**Homo sapiens GALNT12 – Polypeptide N-acetylgalactosaminyltransferase 12**

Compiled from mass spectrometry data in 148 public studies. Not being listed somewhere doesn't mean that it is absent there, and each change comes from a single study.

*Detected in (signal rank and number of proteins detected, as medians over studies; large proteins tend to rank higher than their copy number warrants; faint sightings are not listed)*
* patient-derived tumoroids — rank 990 of 6600 (1 study)
* colon goblet cells — rank 1000 of 6800 (1 study)
* transplanted colon organoids — rank 950 of 4700 (1 study)
* articular chondrocytes — rank 1600 of 7200 (1 study)
* colon organoids — rank 1800 of 7500 (1 study)
* monocyte-derived macrophages — rank 1700 of 6300 (2 studies, 1500 to 1900)
* bronchoalveolar lavage fluid — rank 1500 of 4600 (1 study)
* KM12C cells — rank 2200 of 6800 (1 study)
* pancreas — rank 2100 of 6200 (1 study)
* Burkitt lymphoma tumor — rank 1900 of 4900 (1 study)
* induced hepatocytes — rank 2100 of 5900 (1 study)
* intestine — rank 1500 of 2600 (1 study)
* LS1034 cells — rank 2700 of 7900 (1 study)
* enteroids — rank 2400 of 6300 (1 study)
* intestinal organoid monolayers (Homo sapiens with microbial community) — rank 2400 of 6300 (1 study)
* keratinocytes — rank 2000 of 4300 (1 study)
* exocrine pancreas parenchyma — rank 2400 of 5900 (1 study)
* prostate cancer organoids — rank 2800 of 7100 (1 study)
* colorectal adenoma — rank 2400 of 5200 (2 studies, 2100 to 2800)
* proximal tubular epithelial cells — rank 2700 of 6400 (1 study)
* jejunal enteroids — rank 2800 of 6700 (1 study)
* mature monocyte-derived dendritic cells (Homo sapiens with human herpesvirus 2) — rank 2200 of 3800 (1 study)
* colon mucosa — rank 2300 of 4200 (3 studies, 2200 to 2300)
* pancreatic stroma — rank 2600 of 5300 (1 study)
* iPSC-derived macrophages — rank 2000 of 3000 (1 study)
* ovarian tumor — rank 3400 of 8900 (1 study)
* intestinal epithelial cell monolayers — rank 2700 of 5500 (1 study)
* OE33 cells — rank 2700 of 5500 (1 study)
* OE19 cells — rank 2100 of 3200 (1 study)
* mesenchymal stem cells — rank 3100 of 6800 (1 study)
* monocyte-derived mature dendritic cells (Homo sapiens with Human alphaherpesvirus 1) — rank 2300 of 3900 (1 study)
* metastatic pancreatic ductal adenocarcinoma tumor — rank 3200 of 7000 (1 study)
* nasal mucosa — rank 2400 of 4000 (1 study)
* MDA-MB-231 cells — rank 3500 of 8300 (2 studies, 3100 to 4000)
* monocyte-derived mature dendritic cells (Homo sapiens with Human alphaherpesvirus 2) — rank 2500 of 3900 (1 study)
* colon — rank 2700 of 4400 (4 studies, 1700 to 3700)
* microglia — rank 3400 of 7200 (1 study)
* rectal cancer — rank 2500 of 4000 (1 study)
* cultured cancer cells — rank 3700 of 8300 (1 study)
* esophagus — rank 3100 of 5900 (2 studies, 3100 to 3200)
* Flp-In 293 cells — rank 3600 of 7700 (1 study)
* iPSC-derived cardiomyocytes — rank 3800 of 8600 (2 studies, 3000 to 4600)
* Calu-3 cells — rank 3600 of 7400 (2 studies, 2600 to 4700)
* H441 cells — rank 3700 of 7700 (2 studies, 3300 to 4100)
* jejunal mucosa — rank 3400 of 6400 (1 study)
* Ishikawa cells — rank 3600 of 6800 (1 study)
* KM12SM cells — rank 3500 of 6700 (1 study)
* Calu-3 cells (Homo sapiens with Severe acute respiratory syndrome coronavirus 2) — rank 3800 of 7500 (2 studies, 2700 to 4800)
* monocyte-derived mature dendritic cells — rank 2700 of 3900 (1 study)
* SU.86.86 cells — rank 3900 of 7900 (1 study)
* foreskin fibroblasts — rank 4100 of 9000 (1 study)
* bile duct — rank 3000 of 4600 (1 study)
* SNU-C5 cells (Homo sapiens with Escherichia coli) — rank 4200 of 9100 (1 study)
* KM12L4a cells — rank 3300 of 5600 (1 study)
* U-87 MG cells — rank 3900 of 7900 (2 studies, 2800 to 5100)
* colorectal tumor — rank 4000 of 8000 (2 studies, 3900 to 4000)
* H460 cells — rank 3600 of 6500 (1 study)
* cholangiocytes — rank 3900 of 7500 (1 study)
* HT-29 cells — rank 4300 of 9400 (2 studies, 3500 to 5200)
* SNU-C5 cells — rank 4000 of 8000 (1 study)
* sperm — rank 3800 of 6800 (2 studies, 2300 to 5300)
* CD4+ T cells — rank 4200 of 7700 (1 study)
* SW1463 cells — rank 4500 of 8600 (1 study)
* jejunal enterocytes — rank 3800 of 6200 (1 study)
* choroid plexus organoids — rank 3900 of 6300 (1 study)
* tumor pericytes — rank 3700 of 5600 (1 study)
* Ramos cells — rank 4100 of 6800 (1 study)
* K562 cells — rank 4400 of 7700 (7 studies, 4000 to 5600)
* SW480 cells — rank 4700 of 8800 (2 studies, 4000 to 5300)
* HCT116 cells — rank 4500 of 7900 (6 studies, 3500 to 5500)
* DLD-1 cells — rank 4600 of 8100 (2 studies, 3900 to 5200)
* MCF7 cells — rank 4600 of 8300 (2 studies, 4600 to 4700)
* KM12 cells — rank 3800 of 5500 (2 studies, 3000 to 4600)
* Huh7 cells — rank 5000 of 9000 (2 studies, 3600 to 6400)
* embryonic stem cells — rank 5000 of 9000 (1 study)
* liver metastasis — rank 4500 of 7000 (1 study)
* germinal vesicle oocytes — rank 4200 of 6000 (1 study)
* hepatic stellate cells — rank 4300 of 6400 (1 study)
* cerebral organoids — rank 4700 of 7700 (2 studies, 4500 to 4900)
* colorectal cancer organoids — rank 4400 of 6400 (1 study)
* SW1990 cells — rank 4700 of 7000 (1 study)
* Jurkat cells — rank 4900 of 7500 (5 studies, 4400 to 6200)
* LS180 cells — rank 5900 of 11000 (1 study)
* pancreatic neuroendocrine neoplasm — rank 4800 of 7000 (1 study)
* HAP1 cells — rank 5000 of 7600 (1 study)
* HaCaT cells — rank 5300 of 8400 (3 studies, 1100 to 5900)
* N/TERT-1 keratinocytes — rank 4800 of 6900 (1 study)
* induced pluripotent stem cells — rank 5300 of 8100 (5 studies, 3500 to 6100)
* KYSE-270 cells — rank 5300 of 8300 (1 study)
* pancreatic tumor — rank 5100 of 7600 (1 study)
* embryoid bodies — rank 5900 of 9500 (1 study)
* lung — rank 5600 of 8800 (1 study)
* 1321N1 cells — rank 6600 of 11000 (1 study)
* SK-MEL-28 cells — rank 7500 of 11000 (1 study)

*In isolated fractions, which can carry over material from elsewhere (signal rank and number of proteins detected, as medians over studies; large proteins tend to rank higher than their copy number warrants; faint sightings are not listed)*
* A549 cells, early endosomes (Homo sapiens with Influenza A virus) — rank 350 of 7400 (1 study)
* ARPE-19 cells, early endosomes — rank 600 of 2600 (1 study)
* ARPE-19 cells, late endosomes — rank 650 of 2400 (1 study)
* colorectal cancer organoids, culture medium — rank 820 of 3700 (1 study)
* LS1034 cells, culture medium — rank 1000 of 5700 (1 study)
* A549 cells, late endosomes (Homo sapiens with Influenza A virus) — rank 1300 of 7200 (1 study)
* HCT116 cells, nucleus — rank 1200 of 4700 (1 study)
* SW480 cells, culture medium — rank 1400 of 5100 (1 study)

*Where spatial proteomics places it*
* golgi apparatus — Flp-In 293 cells, HEK293 cells
* Golgi apparatus, including endosome and lysosome — NCI-H322 cells

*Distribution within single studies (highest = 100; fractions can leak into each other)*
* thyroid cancer cells 100, pleura cancer cell lines 38, large intestine cancer cell lines 23, stomach cancer cell lines 19, down to biliary tract cancer cell lines 7
* LCC2 cells 100, HCC1937 cells 95, HCC70 cells 78, HCC1954 cells 65, down to BT-549 cells 42
* HCC1937 cells 100, SUM185PE cells 99, MDA-MB-231 cells 60, MDA-MB-468 cells 54, down to BT-549 cells 42
* RPMI-7951 cells 100, A375 cells 81, SK-MEL-3 cells 68, G-361 cells 50, down to SK-MEL-1 cells 7
* TANOUE cells 100, Jurkat cells 95, A3 cells 92, HPB-ALL cells 90, down to MHH-CALL-4 cells 13
* SU.86.86 cells 100, KYSE-270 cells 37, COR-L24 cells 7, TT cells 3
* NCI-H1975 cells culture medium 100, NCI-H1437 cells culture medium 50, NCI-H23 cells culture medium 18
* NOMO-1 cells 100, K562 cells 41
* fractions of HEK293T cells: REEP5-positive ER membrane vesicles 100, microsomes 27, whole 9

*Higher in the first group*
* human A549 lung adenocarcinoma cells; bleomycin (60 ug/mL, 72 h) vs DMSO control: 1.6x (n=5)
* extracellular vesicles isolated from human amniotic fluid; term vs second trimester gestation: 2x (n=6)
* newly synthesized secreted proteins in culture medium of patient-derived colon organoids; microsatellite stable colorectal cancer vs healthy colon: 10x (n=3)
* cultured human cells; STM METTL3 inhibitor vs DMSO: 1.5x (n=4)
* human HT29 colorectal cancer cells; PHD2 and GSTP1 double knockout vs control: 2.1x (n=3)
* proliferative early-passage human IMR90 lung fibroblasts; DMAG-17 (3 days) vs untreated: 2.1x (n=3)
* induced hepatocytes differentiated from human iPSCs in culture vs human induced pluripotent stem cells; induced hepatocytes vs iPSCs, both control: 2.3x (n=5)
* human induced pluripotent stem cells 201B7 vs human dermal fibroblasts HDF1388 in culture; iPSC 201B7 vs parental dermal fibroblasts: 1.6x (n=3)
* macrophages differentiated from human induced pluripotent stem cells; IL-4 (48 h) vs untreated: 1.9x (n=3)
* human Ff-I01 iPSCs differentiated into hepatocyte-like cells in 2D culture; day 9 of differentiation vs day 0 iPSCs: 1.9x (n=3)
* human Ff-I01 iPSCs differentiated into hepatocyte-like cells in 2D culture; day 11 of differentiation vs day 0 iPSCs: 3.1x (n=3)
* human Ff-I01 iPSCs differentiated into hepatocyte-like cells in 2D culture; day 13 of differentiation vs day 0 iPSCs: 5.2x (n=3)
* human Ff-I01 iPSCs differentiated into hepatocyte-like cells in 2D culture; day 17 of differentiation vs day 0 iPSCs: 4.8x (n=2)
* human Ff-I01 iPSCs differentiated into hepatocyte-like cells in 2D culture; day 21 of differentiation vs day 0 iPSCs: 2.1x (n=3)
* human MCF7 breast cancer cells; STARD7 shRNA knockdown vs control shRNA: 1.8x (n=3)
* human MCF7 breast cancer cells; long-term estrogen-deprived (LTED) vs parental, both serum-starved and unstimulated: 1.7x (n=3)
* human MCF7 breast cancer cells; long-term estrogen-deprived (LTED) cells in their own estrogen-free medium vs parental cells in normal medium: 2.2x (n=3)
* human MCF7 breast cancer cells; long-term estrogen deprivation vs parental regular medium: 3x (n=3)
* human OCI-Ly18 diffuse large B cell lymphoma cells; DOT1L inhibitor plus EZH2 inhibitor vs DMSO: 1.6x (n=4)
* human OCI-Ly8 diffuse large B cell lymphoma cells; EZH2 inhibitor vs DMSO: 1.6x (n=4)
* human OCI-Ly8 diffuse large B cell lymphoma cells; DOT1L inhibitor plus EZH2 inhibitor vs DMSO: 2x (n=4)
* human PANC-1 pancreatic cancer cells; RMC-7977 (168 h) vs DMSO: 1.6x (n=3)
* human PC3 cells; compound T (48 h) vs DMSO: 2.2x (n=3)
* conditioned medium of placenta-derived mesenchymal stromal cells from human donors; IL-1β priming vs unprimed: 1.7x (n=3)
* laser-microdissected cells from formalin-fixed prostate tissue of a patient with signet ring cell carcinoma; signet ring carcinoma cells vs non-cancerous epithelial cells: 2.6x (n=3)
* human induced pluripotent stem cell-derived retinal pigment epithelium monolayers; 48 h after enzymatic dissociation vs undissociated monolayer: 1.9x (n=3)
* human SH-SY5Y neuroblastoma cells; differentiation for 10 days vs undifferentiated, wild type: 7.8x (n=3)
* human THP-1 monocytic cells; 40 nM bis-HTE-dd-cGAMP for 18 h vs untreated: 2.4x (n=4)
* human naive pluripotent stem cells differentiated in 2D culture toward trophectoderm; 2% DMSO vs N2B27 medium without DMSO: 2.4x

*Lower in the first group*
* human 22Rv1 prostate cancer cells vs human RWPE-1 benign prostate epithelial cells; 22Rv1 prostate cancer cells vs benign RWPE-1 cells, both in MEM: 3.3x (n=3)
* colon tissue from colorectal cancer patients; colorectal cancer tumor vs adjacent normal tissue: 1.7x (n=45)
* conditioned medium of human DiFi colorectal cancer cells; 3D bioreactor vs 2D plate culture, supermeres: 6x (n=3)
* laser-microdissected epithelial cells from human fallopian tube lesions and high-grade serous carcinoma; STIL vs FOXJ1-negative epithelium: 1.6x (n=8)
* human hiPSC-derived Ngn2-induced neurons vs human hiPSCs; Ngn2-induced neurons (18 days) vs hiPSCs: 6x (n=2)
* H9 human embryonic stem cells differentiating into induced neurons by NGN2 induction; day 8 vs day 0 of neuronal differentiation: 1.5x (n=2)
* H9 human embryonic stem cells differentiating into induced neurons by NGN2 induction; day 10 vs day 0 of neuronal differentiation: 1.9x (n=2)
* H9 human embryonic stem cells differentiating into induced neurons by NGN2 induction; day 12 vs day 0 of neuronal differentiation: 2.2x (n=2)
* intestinal biopsies (ileum or colon) from newly diagnosed, treatment-naive patients and healthy controls; Crohn's disease vs healthy control: 1.8x (n=67)
* human iPSC-derived cardiomyocytes; day 60 vs day 5 of maturation, wild type: 7.5x (n=3)
* human iPSC-derived cardiomyocytes; day 60 vs day 5 of maturation, cTnC D65A mutant: 6.4x (n=3)
* macrophages differentiated from human induced pluripotent stem cells; IFNγ plus LPS vs IL-4 (48 h): 2.5x (n=3)
* human K562 chronic myeloid leukemia cells and their imatinib-resistant derivative ImR; imatinib-resistant ImR vs parental K562, both drug-free: 1.6x (n=4)
* fresh-frozen tumour tissue from patients with liver or bile duct cancers; hepatocellular carcinoma vs intrahepatic cholangiocarcinoma on normal liver: 2.9x (n=6)
* early-stage non-small cell lung cancer tumours; squamous cell carcinoma vs adenocarcinoma: 1.5x (n=32)
* early-stage non-small cell lung cancer tumours; large cell neuroendocrine carcinoma vs adenocarcinoma: 1.6x (n=10)
* human LX-2 hepatic stellate cell line lysates; TGF-β1 vs untreated: quantified only in Control (n=6)

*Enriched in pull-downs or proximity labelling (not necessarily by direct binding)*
* acyl-biotin exchange pull-downs from human HEK293T cells; with hydroxylamine vs without hydroxylamine: 6.1x (n=2)
* anti-MFN2 immunoprecipitations from human MShef11 embryonic stem cells vs anti-IgG control immunoprecipitations from human MShef11 embryonic stem cells; MFN2 pull-down vs IgG control pull-down, in wild-type cells: 2.1x (n=3)

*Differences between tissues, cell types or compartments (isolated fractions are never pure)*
* Homo sapiens A549 cells; late vs early endosomes, infected without amphotericin B: 4.8x lower (n=3)
* conditioned medium of human DiFi colorectal cancer cells; supermeres vs extracellular vesicle pellet, 2D culture: 6.3x higher (n=3)
* Homo sapiens; foreskin fibroblasts vs H9 embryonic stem cells: 1.6x higher (n=3)
* human neural stem cells; nucleus vs cytosol: 1.5x lower (n=4)

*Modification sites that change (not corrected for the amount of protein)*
* K129 acetylation (Q8IXK2): human HAP1 cells; MS-275 (3 µM, 24 h) vs untreated: 1.6x higher (n=3)